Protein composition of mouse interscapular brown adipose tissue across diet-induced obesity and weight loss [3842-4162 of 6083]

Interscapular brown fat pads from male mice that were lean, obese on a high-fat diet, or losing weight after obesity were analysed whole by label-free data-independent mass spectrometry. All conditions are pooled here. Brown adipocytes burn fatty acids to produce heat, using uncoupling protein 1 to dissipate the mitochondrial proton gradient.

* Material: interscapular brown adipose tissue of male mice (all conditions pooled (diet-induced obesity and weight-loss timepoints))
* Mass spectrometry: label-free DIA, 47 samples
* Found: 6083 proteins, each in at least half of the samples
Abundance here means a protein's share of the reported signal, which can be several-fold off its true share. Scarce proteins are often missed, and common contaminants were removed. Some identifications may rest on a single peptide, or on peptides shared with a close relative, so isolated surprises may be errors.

3842. Lire1 (LINE-1 retrotransposable element ORF1 protein): 9 ppm
3843. Txlng (Gamma-taxilin): 9 ppm
3844. Mlst8 (Target of rapamycin complex subunit LST8): 9 ppm
3845. Snap25 (Synaptosomal-associated protein 25): 9 ppm
3846. Plpp6 (Polyisoprenoid diphosphate/phosphate phosphohydrolase PLPP6): 9 ppm
3847. Nup98 (Nuclear pore complex protein Nup98-Nup96): 9 ppm
3848. Hyal1 (Hyaluronidase-1): 9 ppm
3849. Dock7 (Dedicator of cytokinesis protein 7): 9 ppm
3850. Emilin1 (EMILIN-1): 9 ppm
3851. Srpk2 (SRSF protein kinase 2): 9 ppm
3852. Ppip5k1 (Inositol hexakisphosphate and diphosphoinositol-pentakisphosphate kinase 1): 9 ppm
3853. Inf2 (Inverted formin-2): 9 ppm
3854. Pgpep1 (Pyroglutamyl-peptidase 1): 9 ppm
3855. Endod1 (Endonuclease domain-containing 1 protein): 8.9 ppm
3856. Dpf2 (Zinc finger protein ubi-d4): 8.9 ppm
3857. Myo3b (Myosin-IIIb): 8.9 ppm
3858. Sipa1 (Signal-induced proliferation-associated protein 1): 8.9 ppm
3859. Selenop (Selenoprotein P): 8.9 ppm
3860. Yy1 (Transcriptional repressor protein YY1): 8.9 ppm
3861. Prpf4 (U4/U6 small nuclear ribonucleoprotein Prp4): 8.9 ppm
3862. Polr2e (DNA-directed RNA polymerases I, II, and III subunit RPABC1): 8.9 ppm
3863. Ralgapb (Ral GTPase-activating protein subunit beta): 8.9 ppm
3864. Ifitm3 (Interferon-induced transmembrane protein 3): 8.9 ppm
3865. Eef1akmt1 (EEF1A lysine methyltransferase 1): 8.9 ppm
3866. Irs1 (Insulin receptor substrate 1): 8.9 ppm
3867. Rab33b (Ras-related protein Rab-33B): 8.9 ppm
3868. Nfix (Nuclear factor 1 X-type): 8.9 ppm
3869. C4bpa (C4b-binding protein): 8.9 ppm
3870. Eny2 (Transcription and mRNA export factor ENY2): 8.9 ppm
3871. Dpf3 (Zinc finger protein DPF3): 8.8 ppm
3872. Pacs1 (Phosphofurin acidic cluster sorting protein 1): 8.8 ppm
3873. Satb2 (DNA-binding protein SATB2): 8.8 ppm
3874. Dym (Dymeclin): 8.8 ppm
3875. Cirbp (Cold-inducible RNA-binding protein): 8.8 ppm
3876. Aebp1 (Adipocyte enhancer-binding protein 1): 8.8 ppm
3877. Rftn1 (Raftlin): 8.8 ppm
3878. Chmp5 (Charged multivesicular body protein 5): 8.8 ppm
3879. Trip12 (E3 ubiquitin-protein ligase TRIP12): 8.8 ppm
3880. Cryzl1 (Quinone oxidoreductase-like protein 1): 8.8 ppm
3881. Chtop (Chromatin target of PRMT1 protein): 8.8 ppm
3882. Tbcc (Tubulin-specific chaperone C): 8.8 ppm
3883. Gpx8 (Probable glutathione peroxidase 8): 8.8 ppm
3884. Sdhaf3 (Succinate dehydrogenase assembly factor 3, mitochondrial): 8.8 ppm
3885. Txlnb (Beta-taxilin): 8.8 ppm
3886. Tcaf2 (TRPM8 channel-associated factor 2): 8.8 ppm
3887. Pomgnt2 (Protein O-linked-mannose beta-1,4-N-acetylglucosaminyltransferase 2): 8.8 ppm
3888. Armt1 (Damage-control phosphatase ARMT1): 8.8 ppm
3889. Ghdc (GH3 domain-containing protein): 8.8 ppm
3890. Rnf11 (RING finger protein 11): 8.8 ppm
3891. Fkbp15 (FK506-binding protein 15): 8.7 ppm
3892. Gnb5 (Guanine nucleotide-binding protein subunit beta-5): 8.7 ppm
3893. Cdkn1b (Cyclin-dependent kinase inhibitor 1B): 8.7 ppm
3894. Dph5 (Diphthine methyl ester synthase): 8.7 ppm
3895. Washc4 (WASH complex subunit 4): 8.7 ppm
3896. Ube4b (Ubiquitin conjugation factor E4 B): 8.7 ppm
3897. Mfsd10 (Major facilitator superfamily domain-containing protein 10): 8.7 ppm
3898. Ceacam1 (Cell adhesion molecule CEACAM1): 8.7 ppm
3899. Gng11 (Guanine nucleotide-binding protein G(I)/G(S)/G(O) subunit gamma-11): 8.7 ppm
3900. Mon1a (Vacuolar fusion protein MON1 homolog A): 8.7 ppm
3901. Fip1l1 (Pre-mRNA 3'-end-processing factor FIP1): 8.7 ppm
3902. Dhps (Deoxyhypusine synthase): 8.7 ppm
3903. Tmem208 (Transmembrane protein 208): 8.7 ppm
3904. Psat1 (Phosphoserine aminotransferase): 8.7 ppm
3905. Niban2 (Protein Niban 2): 8.7 ppm
3906. Adh7 (All-trans-retinol dehydrogenase [NAD(+)] ADH7): 8.7 ppm
3907. Larp4b (La-related protein 4B): 8.7 ppm
3908. Sil1 (Nucleotide exchange factor SIL1): 8.7 ppm
3909. Eri3 (ERI1 exoribonuclease 3): 8.7 ppm
3910. F12 (Coagulation factor XII): 8.7 ppm
3911. Mtm1 (Myotubularin): 8.7 ppm
3912. Bcap29 (B-cell receptor-associated protein 29): 8.7 ppm
3913. Tprkb (EKC/KEOPS complex subunit Tprkb): 8.7 ppm
3914. Pnn (Pinin): 8.7 ppm
3915. Exoc3 (Exocyst complex component 3): 8.7 ppm
3916. Nup35 (Nucleoporin NUP35): 8.7 ppm
3917. Thyn1 (Thymocyte nuclear protein 1): 8.6 ppm
3918. Igh-VJ558 (Ig heavy chain V region 108A): 8.6 ppm
3919. Osbpl2 (Oxysterol-binding protein-related protein 2): 8.6 ppm
3920. Inpp5d (Phosphatidylinositol 3,4,5-trisphosphate 5-phosphatase 1): 8.6 ppm
3921. Pdpk1 (3-phosphoinositide-dependent protein kinase 1): 8.6 ppm
3922. Ppic (Peptidyl-prolyl cis-trans isomerase C): 8.6 ppm
3923. Asap1 (Arf-GAP with SH3 domain, ANK repeat and PH domain-containing protein 1): 8.6 ppm
3924. Stard7 (StAR-related lipid transfer protein 7, mitochondrial): 8.6 ppm
3925. Ggact (Gamma-glutamylaminecyclotransferase): 8.6 ppm
3926. C8b (Complement component C8 beta chain): 8.6 ppm
3927. Copz2 (Coatomer subunit zeta-2): 8.6 ppm
3928. Sbf1 (Myotubularin-related protein 5): 8.6 ppm
3929. Fhod1 (FH1/FH2 domain-containing protein 1): 8.6 ppm
3930. Smoc1 (SPARC-related modular calcium-binding protein 1): 8.6 ppm
3931. Exoc6b (Exocyst complex component 6B): 8.6 ppm
3932. Gpr108 (Protein GPR108): 8.6 ppm
3933. Klhl22 (Kelch-like protein 22): 8.6 ppm
3934. Bnip2 (BCL2/adenovirus E1B 19 kDa protein-interacting protein 2): 8.6 ppm
3935. Gvin1 (Interferon-induced very large GTPase 1): 8.6 ppm
3936. Ythdf3 (YTH domain-containing family protein 3): 8.6 ppm
3937. Rap1gap (Rap1 GTPase-activating protein 1): 8.6 ppm
3938. Rnf40 (E3 ubiquitin-protein ligase BRE1B): 8.6 ppm
3939. Cpsf3 (Cleavage and polyadenylation specificity factor subunit 3): 8.6 ppm
3940. Tbc1d10b (TBC1 domain family member 10B): 8.6 ppm
3941. Hexb (Beta-hexosaminidase subunit beta): 8.6 ppm
3942. Rpa2 (Replication protein A 32 kDa subunit): 8.6 ppm
3943. Smtnl2 (Smoothelin-like protein 2): 8.6 ppm
3944. Nde1 (Nuclear distribution protein nudE homolog 1): 8.5 ppm
3945. Rrm2b (Ribonucleoside-diphosphate reductase subunit M2 B): 8.5 ppm
3946. Tmed1 (Transmembrane emp24 domain-containing protein 1): 8.5 ppm
3947. Ttc19 (Tetratricopeptide repeat protein 19, mitochondrial): 8.5 ppm
3948. Clec2d (C-type lectin domain family 2 member D): 8.5 ppm
3949. Acsm4 (Acyl-coenzyme A synthetase ACSM4, mitochondrial): 8.5 ppm
3950. Stard10 (START domain-containing protein 10): 8.5 ppm
3951. Psme4 (Proteasome activator complex subunit 4): 8.5 ppm
3952. Rhbdd2 (Rhomboid domain-containing protein 2): 8.5 ppm
3953. Tcerg1 (Transcription elongation regulator 1): 8.5 ppm
3954. Gtpbp8 (GTP-binding protein 8): 8.5 ppm
3955. Acot8 (Acyl-coenzyme A thioesterase 8): 8.5 ppm
3956. Afg2a (ATPase family gene 2 protein homolog A): 8.5 ppm
3957. Ube4a (Ubiquitin conjugation factor E4 A): 8.5 ppm
3958. Ptpdc1 (Protein tyrosine phosphatase domain-containing protein 1): 8.5 ppm
3959. Mul1 (Mitochondrial ubiquitin ligase activator of NFKB 1): 8.5 ppm
3960. Exoc5 (Exocyst complex component 5): 8.5 ppm
3961. Arl5a (ADP-ribosylation factor-like protein 5A): 8.5 ppm
3962. Vwf (von Willebrand factor): 8.4 ppm
3963. Rpap3 (RNA polymerase II-associated protein 3): 8.4 ppm
3964. Tmtc3 (Protein O-mannosyl-transferase TMTC3): 8.4 ppm
3965. Apc (Adenomatous polyposis coli protein): 8.4 ppm
3966. Mturn (Maturin): 8.4 ppm
3967. U2surp (U2 snRNP-associated SURP motif-containing protein): 8.4 ppm
3968. Yipf3 (Protein YIPF3): 8.4 ppm
3969. Aftph (Aftiphilin): 8.4 ppm
3970. Mon2 (Protein MON2 homolog): 8.4 ppm
3971. Psip1 (PC4 and SFRS1-interacting protein): 8.4 ppm
3972. Tmem259 (Membralin): 8.4 ppm
3973. Aup1 (Lipid droplet-regulating VLDL assembly factor AUP1): 8.4 ppm
3974. Psmd10 (26S proteasome non-ATPase regulatory subunit 10): 8.4 ppm
3975. Dpp8 (Dipeptidyl peptidase 8): 8.4 ppm
3976. Dennd10 (DENN domain-containing protein 10): 8.4 ppm
3977. Ca14 (Carbonic anhydrase 14): 8.3 ppm
3978. Myoz3 (Myozenin-3): 8.3 ppm
3979. Nsun4 (5-cytosine rRNA methyltransferase NSUN4): 8.3 ppm
3980. Rgs7 (Regulator of G-protein signaling 7): 8.3 ppm
3981. Tp53rkb (EKC/KEOPS complex subunit Tp53rkb): 8.3 ppm
3982. Ryr1 (Ryanodine receptor 1): 8.3 ppm
3983. Setd7 (Histone-lysine N-methyltransferase SETD7): 8.3 ppm
3984. Chmp7 (Charged multivesicular body protein 7): 8.3 ppm
3985. Rbm14 (RNA-binding protein 14): 8.3 ppm
3986. Fkbp5 (Peptidyl-prolyl cis-trans isomerase FKBP5): 8.3 ppm
3987. Git1 (ARF GTPase-activating protein GIT1): 8.3 ppm
3988. Mfsd3 (Major facilitator superfamily domain-containing protein 3): 8.3 ppm
3989. Nubp2 (Cytosolic Fe-S cluster assembly factor NUBP2): 8.3 ppm
3990. Phykpl (5-phosphohydroxy-L-lysine phospho-lyase): 8.3 ppm
3991. Nrf1 (Nuclear respiratory factor 1): 8.3 ppm
3992. Vps11 (Vacuolar protein sorting-associated protein 11 homolog): 8.3 ppm
3993. Stmn1 (Stathmin): 8.2 ppm
3994. Ensa (Alpha-endosulfine): 8.2 ppm
3995. Lrrc8d (Volume-regulated anion channel subunit LRRC8D): 8.2 ppm
3996. Fbln2 (Fibulin-2): 8.2 ppm
3997. Myoz2 (Myozenin-2): 8.2 ppm
3998. Cog7 (Conserved oligomeric Golgi complex subunit 7): 8.2 ppm
3999. Cnot2 (CCR4-NOT transcription complex subunit 2): 8.2 ppm
4000. Ppwd1 (Peptidylprolyl isomerase domain and WD repeat-containing protein 1): 8.2 ppm
4001. Kif1b (Kinesin-like protein KIF1B): 8.2 ppm
4002. Abcb1a (ATP-dependent translocase ABCB1): 8.2 ppm
4003. Dctn6 (Dynactin subunit 6): 8.2 ppm
4004. Eif4e2 (Eukaryotic translation initiation factor 4E type 2): 8.2 ppm
4005. Commd7 (COMM domain-containing protein 7): 8.2 ppm
4006. Bclaf1 (Bcl-2-associated transcription factor 1): 8.2 ppm
4007. Prex2 (Phosphatidylinositol 3,4,5-trisphosphate-dependent Rac exchanger 2 protein): 8.2 ppm
4008. Ik (Protein Red): 8.2 ppm
4009. Cd5l (CD5 antigen-like): 8.2 ppm
4010. C1qc (Complement C1q subcomponent subunit C): 8.2 ppm
4011. Prorp (Mitochondrial ribonuclease P catalytic subunit): 8.2 ppm
4012. Scly (Selenocysteine lyase): 8.2 ppm
4013. Inpp5b (Type II inositol 1,4,5-trisphosphate 5-phosphatase): 8.2 ppm
4014. Fgf1 (Fibroblast growth factor 1): 8.2 ppm
4015. Pcsk1n (ProSAAS): 8.2 ppm
4016. Wdr18 (WD repeat-containing protein 18): 8.2 ppm
4017. Etfbkmt (Electron transfer flavoprotein beta subunit lysine methyltransferase): 8.2 ppm
4018. Sbno1 (Protein strawberry notch homolog 1): 8.1 ppm
4019. Optn (Optineurin): 8.1 ppm
4020. Smpd1 (Sphingomyelin phosphodiesterase): 8.1 ppm
4021. Cpsf7 (Cleavage and polyadenylation specificity factor subunit 7): 8.1 ppm
4022. Phaf1 (Phagosome assembly factor 1): 8.1 ppm
4023. Masp1 (Mannan-binding lectin serine protease 1): 8.1 ppm
4024. Ttc5 (Tetratricopeptide repeat protein 5): 8.1 ppm
4025. Phka1 (Phosphorylase b kinase regulatory subunit alpha, skeletal muscle isoform): 8.1 ppm
4026. Nes (Nestin): 8.1 ppm
4027. Nudt9 (ADP-ribose pyrophosphatase, mitochondrial): 8.1 ppm
4028. Prkab2 (5'-AMP-activated protein kinase subunit beta-2): 8.1 ppm
4029. Psmb9 (Proteasome subunit beta type-9): 8.1 ppm
4030. Tm7sf2 (Delta(14)-sterol reductase TM7SF2): 8.1 ppm
4031. Rap2a (Ras-related protein Rap-2a): 8.1 ppm
4032. Mios (GATOR2 complex protein MIOS): 8.1 ppm
4033. Xpot (Exportin-T): 8.1 ppm
4034. Noa1 (Nitric oxide-associated protein 1): 8 ppm
4035. Nudt16l1 (Tudor-interacting repair regulator protein): 8 ppm
4036. Hectd3 (E3 ubiquitin-protein ligase HECTD3): 8 ppm
4037. Tmem38a (Trimeric intracellular cation channel type A): 8 ppm
4038. Pus1 (Pseudouridylate synthase 1 homolog): 8 ppm
4039. Map1b (Microtubule-associated protein 1B): 8 ppm
4040. Prune2 (Protein prune homolog 2): 8 ppm
4041. Cd163 (Scavenger receptor cysteine-rich type 1 protein M130): 8 ppm
4042. Gcc1 (GRIP and coiled-coil domain-containing protein 1): 8 ppm
4043. Cybc1 (Cytochrome b-245 chaperone 1): 8 ppm
4044. Ciao1 (Probable cytosolic iron-sulfur protein assembly protein CIAO1): 8 ppm
4045. Plcl1 (Inactive phospholipase C-like protein 1): 8 ppm
4046. Strn4 (Striatin-4): 8 ppm
4047. Cyp2b19 (Cytochrome P450 2B19): 8 ppm
4048. Mgmt (Methylated-DNA--protein-cysteine methyltransferase): 8 ppm
4049. Fggy (FGGY carbohydrate kinase domain-containing protein): 8 ppm
4050. Clcc1 (Chloride channel CLIC-like protein 1): 8 ppm
4051. Gnb4 (Guanine nucleotide-binding protein subunit beta-4): 8 ppm
4052. Ctsl (Procathepsin L): 8 ppm
4053. Rpa1 (Replication protein A 70 kDa DNA-binding subunit): 7.9 ppm
4054. Myom3 (Myomesin-3): 7.9 ppm
4055. Them4 (Acyl-coenzyme A thioesterase THEM4): 7.9 ppm
4056. Cnot9 (CCR4-NOT transcription complex subunit 9): 7.9 ppm
4057. Thtpa (Thiamine-triphosphatase): 7.9 ppm
4058. Pnpla6 (Patatin-like phospholipase domain-containing protein 6): 7.9 ppm
4059. Ilkap (Integrin-linked kinase-associated serine/threonine phosphatase 2C): 7.9 ppm
4060. Prpf6 (Pre-mRNA-processing factor 6): 7.9 ppm
4061. Nub1 (NEDD8 ultimate buster 1): 7.9 ppm
4062. Elmod2 (ELMO domain-containing protein 2): 7.9 ppm
4063. Zc3h14 (Zinc finger CCCH domain-containing protein 14): 7.9 ppm
4064. Lage3 (EKC/KEOPS complex subunit Lage3): 7.9 ppm
4065. Wasl (Actin nucleation-promoting factor WASL): 7.9 ppm
4066. St3gal6 (Type 2 lactosamine alpha-2,3-sialyltransferase): 7.9 ppm
4067. Fermt3 (Fermitin family homolog 3): 7.9 ppm
4068. Smyd5 (Protein-lysine N-trimethyltransferase SMYD5): 7.9 ppm
4069. Hip1 (Huntingtin-interacting protein 1): 7.9 ppm
4070. Bet1l (BET1-like protein): 7.9 ppm
4071. Sel1l (Protein sel-1 homolog 1): 7.9 ppm
4072. Camk1 (Calcium/calmodulin-dependent protein kinase type 1): 7.9 ppm
4073. Vma22 (Vacuolar ATPase assembly protein VMA22): 7.8 ppm
4074. Ube2d1 (Ubiquitin-conjugating enzyme E2 D1): 7.8 ppm
4075. Pofut2 (GDP-fucose protein O-fucosyltransferase 2): 7.8 ppm
4076. Sypl2 (Synaptophysin-like protein 2): 7.8 ppm
4077. Mtfmt (Methionyl-tRNA formyltransferase, mitochondrial): 7.8 ppm
4078. Hycc2 (Hyccin 2): 7.8 ppm
4079. Tmem222 (Transmembrane protein 222): 7.8 ppm
4080. Ergic2 (Endoplasmic reticulum-Golgi intermediate compartment protein 2): 7.8 ppm
4081. Camk2a (Calcium/calmodulin-dependent protein kinase type II subunit alpha): 7.8 ppm
4082. Mink1 (Misshapen-like kinase 1): 7.8 ppm
4083. Nt5c3b (7-methylguanosine phosphate-specific 5'-nucleotidase): 7.8 ppm
4084. Gipc1 (PDZ domain-containing protein GIPC1): 7.8 ppm
4085. Nup88 (Nuclear pore complex protein Nup88): 7.8 ppm
4086. Rpusd3 (Mitochondrial mRNA pseudouridine synthase Rpusd3): 7.8 ppm
4087. Ppp1r3b (Protein phosphatase 1 regulatory subunit 3B): 7.8 ppm
4088. Ubap2l (Ubiquitin-associated protein 2-like): 7.7 ppm
4089. Nudt14 (Uridine diphosphate glucose pyrophosphatase NUDT14): 7.7 ppm
4090. Ddo (D-aspartate oxidase): 7.7 ppm
4091. Rad51d (DNA repair protein RAD51 homolog 4): 7.7 ppm
4092. Dcaf7 (DDB1- and CUL4-associated factor 7): 7.7 ppm
4093. Ophn1 (Oligophrenin-1): 7.7 ppm
4094. Arhgap24 (Rho GTPase-activating protein 24): 7.7 ppm
4095. Hexa (Beta-hexosaminidase subunit alpha): 7.7 ppm
4096. Rmc1 (Regulator of MON1-CCZ1 complex): 7.7 ppm
4097. Ppp4r2 (Serine/threonine-protein phosphatase 4 regulatory subunit 2): 7.7 ppm
4098. Fnbp1 (Formin-binding protein 1): 7.7 ppm
4099. Ap1g2 (AP-1 complex subunit gamma-like 2): 7.7 ppm
4100. Kif21a (Kinesin-like protein KIF21A): 7.7 ppm
4101. Stk3 (Serine/threonine-protein kinase 3): 7.7 ppm
4102. Ctdnep1 (CTD nuclear envelope phosphatase 1): 7.7 ppm
4103. Basp1 (Brain acid soluble protein 1): 7.7 ppm
4104. Bdh1 (D-beta-hydroxybutyrate dehydrogenase, mitochondrial): 7.7 ppm
4105. Cebpb (CCAAT/enhancer-binding protein beta): 7.7 ppm
4106. Cstf3 (Cleavage stimulation factor subunit 3): 7.7 ppm
4107. Slain2 (SLAIN motif-containing protein 2): 7.7 ppm
4108. P01680 (Ig kappa chain V-IV region S107B): 7.7 ppm
4109. Naa30 (N-alpha-acetyltransferase 30): 7.7 ppm
4110. Minpp1 (Multiple inositol polyphosphate phosphatase 1): 7.6 ppm
4111. Slk (STE20-like serine/threonine-protein kinase): 7.6 ppm
4112. Brap (BRCA1-associated protein): 7.6 ppm
4113. Prpf38b (Pre-mRNA-splicing factor 38B): 7.6 ppm
4114. Psme3ip1 (PSME3-interacting protein): 7.6 ppm
4115. Sun1 (SUN domain-containing protein 1): 7.6 ppm
4116. Ptprg (Receptor-type tyrosine-protein phosphatase gamma): 7.6 ppm
4117. Mrtfb (Myocardin-related transcription factor B): 7.6 ppm
4118. Pigt (GPI-anchor transamidase component PIGT): 7.6 ppm
4119. Xpo4 (Exportin-4): 7.6 ppm
4120. Cdc42ep4 (Cdc42 effector protein 4): 7.6 ppm
4121. Wdr41 (WD repeat-containing protein 41): 7.6 ppm
4122. Syn1 (Synapsin-1): 7.6 ppm
4123. Cadm3 (Cell adhesion molecule 3): 7.6 ppm
4124. Pex7 (Peroxisomal targeting signal 2 receptor): 7.6 ppm
4125. Q8BGK9 (Uncharacterized protein C3orf18 homolog): 7.6 ppm
4126. Smpd4 (Sphingomyelin phosphodiesterase 4): 7.6 ppm
4127. Plod1 (Procollagen-lysine,2-oxoglutarate 5-dioxygenase 1): 7.6 ppm
4128. Rbks (Ribokinase): 7.6 ppm
4129. Speg (Striated muscle-specific serine/threonine-protein kinase): 7.6 ppm
4130. Htatsf1 (17S U2 SnRNP complex component HTATSF1): 7.6 ppm
4131. Prkag2 (5'-AMP-activated protein kinase subunit gamma-2): 7.5 ppm
4132. Tmod4 (Tropomodulin-4): 7.5 ppm
4133. Abcc9 (ATP-binding cassette sub-family C member 9): 7.5 ppm
4134. Isy1 (Pre-mRNA-splicing factor ISY1 homolog): 7.5 ppm
4135. Golga2 (Golgin subfamily A member 2): 7.5 ppm
4136. Polr3f (DNA-directed RNA polymerase III subunit RPC6): 7.5 ppm
4137. Tex2 (Testis-expressed protein 2): 7.5 ppm
4138. Pde8a (High affinity cAMP-specific and IBMX-insensitive 3',5'-cyclic phosphodiesterase 8A): 7.5 ppm
4139. Commd1 (COMM domain-containing protein 1): 7.5 ppm
4140. Ptdss2 (Phosphatidylserine synthase 2): 7.5 ppm
4141. Lipt2 (Octanoyl-[acyl-carrier-protein]:protein N-octanoyltransferase LIPT2, mitochondrial): 7.5 ppm
4142. Golga7 (Golgin subfamily A member 7): 7.5 ppm
4143. Wdr91 (WD repeat-containing protein 91): 7.5 ppm
4144. Vbp1 (Prefoldin subunit 3): 7.5 ppm
4145. Tspan14 (Tetraspanin-14): 7.5 ppm
4146. Glipr2 (Golgi-associated plant pathogenesis-related protein 1): 7.5 ppm
4147. Dtnb (Dystrobrevin beta): 7.5 ppm
4148. Mkrn2 (E3 ubiquitin-protein ligase makorin-2): 7.5 ppm
4149. Dis3l2 (DIS3-like exonuclease 2): 7.5 ppm
4150. Tmem35b (Transmembrane protein 35B): 7.5 ppm
4151. Sf3b5 (Splicing factor 3B subunit 5): 7.5 ppm
4152. Cd14 (Monocyte differentiation antigen CD14): 7.5 ppm
4153. Fbxw11 (F-box/WD repeat-containing protein 11): 7.4 ppm
4154. Pgm5 (Phosphoglucomutase-like protein 5): 7.4 ppm
4155. Rfesd (Rieske domain-containing protein): 7.4 ppm
4156. Arhgef15 (Rho guanine nucleotide exchange factor 15): 7.4 ppm
4157. Chmp2a (Charged multivesicular body protein 2a): 7.4 ppm
4158. Parp10 (Protein mono-ADP-ribosyltransferase PARP10): 7.4 ppm
4159. Cyct (Cytochrome c, testis-specific): 7.4 ppm
4160. Cyp2a12 (Cytochrome P450 2A12): 7.4 ppm
4161. Parp9 (Protein mono-ADP-ribosyltransferase PARP9): 7.4 ppm
4162. Sec11c (Signal peptidase complex catalytic subunit SEC11C): 7.4 ppm